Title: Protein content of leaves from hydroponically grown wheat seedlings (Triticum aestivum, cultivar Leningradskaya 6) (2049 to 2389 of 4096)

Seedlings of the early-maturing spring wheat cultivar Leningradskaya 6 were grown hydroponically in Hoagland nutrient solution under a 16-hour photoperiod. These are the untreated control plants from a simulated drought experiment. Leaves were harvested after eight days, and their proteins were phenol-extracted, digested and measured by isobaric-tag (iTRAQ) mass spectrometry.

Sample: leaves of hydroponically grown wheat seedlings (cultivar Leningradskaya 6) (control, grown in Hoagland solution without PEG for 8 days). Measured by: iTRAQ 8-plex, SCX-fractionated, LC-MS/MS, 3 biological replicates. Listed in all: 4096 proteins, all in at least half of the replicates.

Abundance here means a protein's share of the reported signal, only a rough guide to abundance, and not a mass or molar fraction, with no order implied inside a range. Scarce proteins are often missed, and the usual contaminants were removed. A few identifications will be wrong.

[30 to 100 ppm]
id,description
A0A1D5TIT6,Uncharacterized protein
A0A3B5XWQ2,Cytochrome b
A0A3B5Y0G7,RanBD1 domain-containing protein
A0A3B5YZ06,Peptidase M24 domain-containing protein
A0A3B5Z336,Ribosomal L28e/Mak16 domain-containing protein
A0A3B5ZU90,Mitochondrial carnitine/acylcarnitine carrier-like protein
A0A3B5ZW34,Uncharacterized protein
A0A3B6ARN8,FAD-binding FR-type domain-containing protein
A0A3B6B4T8,Plastid lipid-associated protein/fibrillin conserved domain-containing protein
A0A3B6B5J2,Thioredoxin domain-containing protein
A0A3B6B7A2,Bet v I/Major latex protein domain-containing protein
A0A3B6CEX1,Tetratricopeptide repeat-like domain-containing protein
A0A3B6DGW0,Sulfotransferase
A0A3B6EBN3,Golgi to ER traffic protein 4 homolog
A0A3B6EFE3,Uncharacterized protein
A0A3B6FHK1,Fructose-bisphosphate aldolase
A0A3B6FMI6,Glutaredoxin domain-containing protein
A0A3B6FTI3,ATP synthase epsilon chain mitochondrial
A0A3B6G072,Ribulose bisphosphate carboxylase large subunit C-terminal domain-containing protein
A0A3B6GN88,Uncharacterized protein
A0A3B6GQV1,Acireductone synthase
A0A3B6GZ35,AB hydrolase-1 domain-containing protein
A0A3B6IR47,Uncharacterized protein
A0A3B6ITL8,Rhodanese domain-containing protein
A0A3B6JCM0,Deoxyuridine 5'-triphosphate nucleotidohydrolase
A0A3B6JD70,Lipoxygenase
A0A3B6JHQ6,FAD-binding domain-containing protein
A0A3B6JLM7,Thioredoxin domain-containing protein
A0A3B6KFF7,Exocyst complex component Sec10
A0A3B6KL10,Acyl-[acyl-carrier-protein] hydrolase
A0A3B6KTJ6,NAD-dependent epimerase/dehydratase domain-containing protein
A0A3B6LTP0,Subtilisin-like protease
A0A3B6MNV2,Peptidase M1 leukotriene A4 hydrolase/aminopeptidase C-terminal domain-containing protein
A0A3B6N159,Uncharacterized protein
A0A3B6N3N3,COP1-interacting protein-related
A0A3B6NLQ9,Calnexin
A0A3B6NW76,Thioredoxin domain-containing protein
A0A3B6QBV7,MalT-like TPR region domain-containing protein
A0A3B6QIS0,Enoyl-CoA hydratase
A0A3B6R6K3,BAG domain-containing protein
A0A3B6R9V6,Esterase
A0A3B6RBC5,3-oxoacyl-[acyl-carrier-protein] synthase
A0A3B6RIL0,HTH La-type RNA-binding domain-containing protein
A0A3B6RK46,tyrosine--tRNA ligase
A0A3B6TLY2,Alpha/beta hydrolase fold-3 domain-containing protein
A0A3B6TNF4,FAD-binding PCMH-type domain-containing protein
A0A3B6TR23,NAD-dependent epimerase/dehydratase domain-containing protein
CAMPLR22A2D_LOCUS1580,(S)-2-hydroxy-acid oxidase
CAMPLR22A2D_LOCUS2208,Genome assembly chromosome: II
CAMPLR22A2D_LOCUS2581,Genome assembly chromosome: II
CAMPLR22A2D_LOCUS2946,Genome assembly chromosome: II
CAMPLR22A2D_LOCUS333,Eukaryotic translation initiation factor 3 subunit M
CAMPLR22A2D_LOCUS3914,Genome assembly chromosome: II
CAMPLR22A2D_LOCUS550,Genome assembly chromosome: II
Cat3-A1,Catalase
Chi-A1,Chalcone-flavonone isomerase family protein
DMAS1-D,Deoxymugineic acid synthase 1-D
LOC100240699,Ferredoxin--nitrite reductase chloroplastic
LOC100313966,Lipoxygenase
LOC100415854,Uncharacterized protein
LOC123039974,DNA-directed RNA polymerase RBP11-like dimerisation domain-containing protein
LOC123043265,Eukaryotic translation initiation factor 3 subunit M
LOC123043549,S1 motif domain-containing protein
LOC123043736,RRM domain-containing protein
LOC123043741,UspA domain-containing protein
LOC123043821,FAD-binding PCMH-type domain-containing protein
LOC123043844,Ubiquitin carboxyl-terminal hydrolase
LOC123044734,Inosine triphosphate pyrophosphatase
LOC123046192,RRM domain-containing protein
LOC123046525,Uncharacterized protein
LOC123047003,Chloroplast inner envelope protein
LOC123047059,NADPH--cytochrome P450 reductase
LOC123047143,AB hydrolase-1 domain-containing protein
LOC123053575,Bet v I/Major latex protein domain-containing protein
LOC123054660,Lipocalin/cytosolic fatty-acid binding domain-containing protein
LOC123054794,DUF4005 domain-containing protein
LOC123054826,Uncharacterized protein
LOC123054987,Fibronectin type III-like domain-containing protein
LOC123057652,tryptophan synthase
LOC123061105,Phosphoribosyl-AMP cyclohydrolase domain-containing protein
LOC123061109,Glucosidase 2 subunit beta
LOC123061428,DUF1995 domain-containing protein
LOC123061742,Vacuolar proton pump subunit B
LOC123062433,Protein kinase domain-containing protein
LOC123062915,2-C-methyl-D-erythritol 4-phosphate cytidylyltransferase
LOC123063152,GYF domain-containing protein
LOC123064602,Phosphotransferase
LOC123064755,Cupin 2 conserved barrel domain-containing protein
LOC123064848,Dirigent protein
LOC123065866,NAD-dependent epimerase/dehydratase domain-containing protein
LOC123065943,Methyltransferase type 11 domain-containing protein
LOC123068825,Dienelactone hydrolase domain-containing protein
LOC123068904,Mitochondrial processing peptidase alpha subunit
LOC123069354,VHS domain-containing protein
LOC123069563,Dynein light chain
LOC123069709,PCI domain-containing protein
LOC123070115,NECAP PHear domain-containing protein
LOC123070442,Uncharacterized protein
LOC123071352,Coatomer subunit zeta
LOC123076892,Uncharacterized protein
LOC123077608,Glutaredoxin domain-containing protein
LOC123078326,RNA helicase
LOC123078556,Uncharacterized protein
LOC123078606,Neutral ceramidase
LOC123079538,Cysteine synthase
LOC123079569,UBC core domain-containing protein
LOC123080070,Trigger factor ribosome-binding bacterial domain-containing protein
LOC123080261,peptidylprolyl isomerase
LOC123080877,Thioredoxin domain-containing protein
LOC123080888,Peroxidase
LOC123080922,SnoaL-like domain-containing protein
LOC123080932,Small nuclear ribonucleoprotein Sm D2
LOC123081509,Gfo/Idh/MocA-like oxidoreductase N-terminal domain-containing protein
LOC123085064,Mitochondrial processing peptidase beta subunit
LOC123085134,Glutamine synthetase
LOC123085685,NADH dehydrogenase [ubiquinone] 1 alpha subcomplex subunit 5 mitochondrial
LOC123085793,EGF-like calcium-binding domain-containing protein
LOC123085854,Sucrose synthase
LOC123086003,SAP domain-containing protein
LOC123086042,ABC transporter domain-containing protein
LOC123086260,Charged multivesicular body protein 2a
LOC123086496,SRP54-type proteins GTP-binding domain-containing protein
LOC123087796,Galactokinase
LOC123088235,T-complex protein 1 subunit alpha
LOC123090955,glutathione transferase
LOC123091134,Serpin domain-containing protein
LOC123091168,GUN4-like domain-containing protein
LOC123092050,MIF4G domain-containing protein
LOC123092058,Uncharacterized protein
LOC123092513,hydroxyisourate hydrolase
LOC123092520,Annexin
LOC123092624,Uncharacterized protein
LOC123092669,anthranilate synthase
LOC123092688,Uncharacterized protein
LOC123093032,Glycosyl hydrolase family 95 N-terminal domain-containing protein
LOC123093641,glutathione transferase
LOC123095691,Serine/threonine protein phosphatase 2A regulatory subunit
LOC123095764,Uncharacterized protein
LOC123095838,Phytanoyl-CoA dioxygenase
LOC123095842,RNA helicase
LOC123096066,K Homology domain-containing protein
LOC123097591,Uncharacterized protein
LOC123097626,non-reducing end alpha-L-arabinofuranosidase
LOC123097672,ATP-dependent Clp protease proteolytic subunit
LOC123098057,Prokaryotic-type class I peptide chain release factors domain-containing protein
LOC123098205,Protein kinase domain-containing protein
LOC123098621,Ubiquitin-fold modifier-conjugating enzyme 1
LOC123098711,Uncharacterized protein
LOC123098805,N-acetyltransferase domain-containing protein
LOC123099189,Clp R domain-containing protein
LOC123099923,alanine--glyoxylate transaminase
LOC123101959,Lipoxygenase
LOC123102552,Prefoldin subunit 3
LOC123102653,Peroxidase
LOC123102859,Uncharacterized protein
LOC123103132,Beta-galactosidase
LOC123103414,Gfo/Idh/MocA-like oxidoreductase N-terminal domain-containing protein
LOC123103695,H15 domain-containing protein
LOC123103702,Enoyl reductase (ER) domain-containing protein
LOC123103848,Uncharacterized protein
LOC123103922,formate--tetrahydrofolate ligase
LOC123104528,NEDD8-activating enzyme E1 regulatory subunit
LOC123104652,X8 domain-containing protein
LOC123105232,Citrate synthase
LOC123105304,40S ribosomal protein S12
LOC123105429,Diphosphomevalonate decarboxylase
LOC123105482,Vacuolar protein sorting-associated protein 35
LOC123105658,Dihydrolipoamide acetyltransferase component of pyruvate dehydrogenase complex
LOC123105710,Ras-related protein Rab11C
LOC123106054,Apyrase
LOC123106057,Acid phosphatase
LOC123106070,Tubulin beta chain
LOC123106170,Uncharacterized protein
LOC123106345,Deoxyuridine 5'-triphosphate nucleotidohydrolase
LOC123110752,PsbP C-terminal domain-containing protein
LOC123110810,Lumazine-binding domain-containing protein
LOC123110868,Histidine kinase/HSP90-like ATPase domain-containing protein
LOC123111248,Saccharopine dehydrogenase NADP binding domain-containing protein
LOC123111651,UBC core domain-containing protein
LOC123111825,MPN domain-containing protein
LOC123111968,cinnamyl-alcohol dehydrogenase
LOC123111984,20 kDa chaperonin chloroplastic
LOC123113020,HMG box domain-containing protein
LOC123113366,J domain-containing protein
LOC123117358,Uncharacterized protein
LOC123119289,Protease Do-like 5 chloroplastic
LOC123119340,SEC1 family transport protein SLY1
LOC123119705,Uncharacterized protein
LOC123119954,adenylate kinase
LOC123120406,Beta-galactosidase
LOC123121360,Uncharacterized protein
LOC123121695,60S ribosomal protein L34
LOC123121811,Histidine kinase/HSP90-like ATPase domain-containing protein
LOC123122262,HpcH/HpaI aldolase/citrate lyase domain-containing protein
LOC123123205,Malic enzyme
LOC123123255,Uncharacterized protein
LOC123123324,Chlorophyll a-b binding protein chloroplastic
LOC123123446,Glucose-1-phosphate adenylyltransferase
LOC123127274,Coatomer subunit beta'
LOC123127931,NADH dehydrogenase [ubiquinone] 1 alpha subcomplex assembly factor 3
LOC123128232,ZAC
LOC123128271,Rhodanese domain-containing protein
LOC123128329,Dihydroorotate dehydrogenase domain-containing protein
LOC123128826,CobW C-terminal domain-containing protein
LOC123128938,Glutathione reductase
LOC123129189,oligopeptidase A
LOC123129232,Uncharacterized protein
LOC123131536,argininosuccinate synthase
LOC123131601,Coatomer subunit delta
LOC123131976,Lil3 protein
LOC123132423,4-hydroxyphenylpyruvate dioxygenase
LOC123133615,Secretory protein
LOC123135651,Peroxidase
LOC123135982,Uncharacterized protein
LOC123136085,Chlorophyll a-b binding protein chloroplastic
LOC123137160,60S ribosomal protein L6
LOC123137580,BolA-like protein
LOC123137740,Ubiquitin carboxyl-terminal hydrolase
LOC123137891,Methyltransferase type 11 domain-containing protein
LOC123138012,Non-haem dioxygenase N-terminal domain-containing protein
LOC123138125,Rhodanese domain-containing protein
LOC123139054,Clu domain-containing protein
LOC123139357,Thioredoxin domain-containing protein
LOC123139425,ENTH domain-containing protein
LOC123139709,Uncharacterized protein
LOC123140200,folate gamma-glutamyl hydrolase
LOC123141680,AB hydrolase-1 domain-containing protein
LOC123143457,Transferring glycosyl group transferase
LOC123144225,Lipoxygenase
LOC123144749,4-hydroxy-3-methylbut-2-en-1-yl diphosphate synthase
LOC123144844,Nucleolar protein 10
LOC123145319,Peptidase A1 domain-containing protein
LOC123145384,Rhodanese domain-containing protein
LOC123145410,Uncharacterized protein
LOC123145496,Anion-transporting ATPase-like domain-containing protein
LOC123145549,Peptidase M16C associated domain-containing protein
LOC123145595,50S ribosomal protein L29 chloroplastic
LOC123145683,Glutaredoxin-like protein
LOC123145713,serine--tRNA ligase
LOC123145919,Uncharacterized protein
LOC123146096,Glutathione reductase
LOC123146248,Divinyl chlorophyllide a 8-vinyl-reductase chloroplastic
LOC123147283,Band 7 domain-containing protein
LOC123148231,Peptidase S9 prolyl oligopeptidase catalytic domain-containing protein
LOC123149645,Peptidase S26 domain-containing protein
LOC123149915,Histone H2A
LOC123149964,Monocopper oxidase-like protein SKU5
LOC123150581,Magnesium-protoporphyrin IX methyltransferase C-terminal domain-containing protein
LOC123150809,NmrA-like domain-containing protein
LOC123150852,Ubiquinone biosynthesis protein
LOC123151259,Sucrose synthase
LOC123151931,Uncharacterized protein
LOC123152726,Protein-L-isoaspartate O-methyltransferase
LOC123153030,Uncharacterized protein
LOC123154067,Dipeptidylpeptidase IV N-terminal domain-containing protein
LOC123155688,Enoyl reductase (ER) domain-containing protein
LOC123155966,NmrA-like domain-containing protein
LOC123156729,Ubiquitin receptor RAD23
LOC123156755,glycerophosphodiester phosphodiesterase
LOC123157027,peptidylprolyl isomerase
LOC123157494,Phytocyanin domain-containing protein
LOC123159760,Aspartic proteinase
LOC123160181,Haloacid dehalogenase-like hydrolase domain-containing protein 3
LOC123160258,NADH dehydrogenase [ubiquinone] iron-sulfur protein 5
LOC123160631,Aspartate aminotransferase
LOC123160661,Dirigent protein
LOC123161586,Rhodanese domain-containing protein
LOC123161869,FAD/NAD(P)-binding domain-containing protein
LOC123161995,Thylakoid lumenal 16.5 kDa protein chloroplastic
LOC123164406,FAD-binding PCMH-type domain-containing protein
LOC123164644,Probable alanine--tRNA ligase chloroplastic
LOC123165648,Nudix hydrolase domain-containing protein
LOC123165657,peptidylprolyl isomerase
LOC123165930,Mitochondrial pyruvate carrier
LOC123166148,COP9 signalosome complex subunit 6
LOC123166762,Enhancer of mRNA-decapping protein 4 WD40 repeat region domain-containing protein
LOC123166765,Signal recognition particle 19 kDa protein
LOC123166969,NAD(P)-binding domain-containing protein
LOC123167114,Esterase
LOC123167873,14-3-3 domain-containing protein
LOC123167915,Signal recognition particle 9 kDa protein
LOC123169443,glutathione transferase
LOC123179747,Peroxisomal membrane protein PEX14
LOC123180067,Cupin type-1 domain-containing protein
LOC123180312,Long-chain-fatty-acid--CoA ligase
LOC123180562,RRM domain-containing protein
LOC123180733,Proteasome subunit beta
LOC123181615,Flavin-containing monooxygenase
LOC123182045,Guanosine nucleotide diphosphate dissociation inhibitor
LOC123182645,folate gamma-glutamyl hydrolase
LOC123182725,Delta(3)-Delta(2)-enoyl-CoA isomerase
LOC123182911,threonine synthase
LOC123183193,DUF3143 domain-containing protein
LOC123186921,ATP synthase subunit e mitochondrial
LOC123186939,Glycosyltransferase
LOC123187004,Glycosyltransferase
LOC123187096,Phosphoglycerate mutase-like protein
LOC123187235,Glucose-6-phosphate 1-dehydrogenase
LOC123187454,FAD-binding FR-type domain-containing protein
LOC123187500,Glucose-6-phosphate isomerase
LOC123187774,Uncharacterized protein
LOC123187785,Xylulose kinase
LOC123187798,Pyrrolidone-carboxylate peptidase
LOC123187848,Protein kinase domain-containing protein
LOC123187899,HMA domain-containing protein
LOC123188250,Arf-GAP domain-containing protein
LOC123188873,Peroxidase
LOC123190179,Uncharacterized protein
LOC123190203,Coatomer subunit epsilon
LOC123190604,Plastid lipid-associated protein/fibrillin conserved domain-containing protein
LOC123190797,N-acetyltransferase domain-containing protein
LOC123190907,Sulfotransferase
LOC123191122,4-coumarate--CoA ligase
LOC542819,Phenylalanine ammonia-lyase
LOC542932,ATP synthase subunit O mitochondrial
LOC543310,Uncharacterized protein
LOC606345,Glutamate--cysteine ligase
LOC606394,Uncharacterized protein
NHO1-2A,glycerol kinase
PEAMT1,Phosphoethanolamine N-methyltransferase 1
PORA,"Protochlorophyllide reductase A, chloroplastic"
Q43216,Histone H2B.5
rab2,Small GTP-binding protein
TaMDC1,Cysteine proteinase inhibitor
TaSAG2,Seed protein B32E
TRAES_3BF002700070CFD_c1,glycerophosphodiester phosphodiesterase
TRAES_3BF016200170CFD_c1,Hyaluronan/mRNA-binding protein domain-containing protein
TRAES_3BF018800050CFD_c1,Uncharacterized protein
TRAES_3BF030400050CFD_c1,Translin-associated protein X
TRAES_3BF052700140CFD_c1,6-phosphogluconate dehydrogenase decarboxylating
TRAES_3BF066400030CFD_c1,ABC transporter B family member 26 chloroplastic
TRAES_3BF076000090CFD_c1,Survival protein SurE-like phosphatase/nucleotidase domain-containing protein
TRAES_3BF091100240CFD_c1,Small ubiquitin-related modifier
TRAES_3BF128500110CFD_c1,Uncharacterized protein
TRAES_3BF136000070CFD_c1,beta-galactosidase
TRAES_3BF156900020CFD_c1,EF-hand domain-containing protein
U2AF65B,Splicing factor U2af large subunit B
ureG,Urease accessory protein G
VP1-B,H(+)-exporting diphosphatase
W5EP13,2-carboxy-D-arabinitol-1-phosphatase
Zds-D1,Zeta-carotene desaturase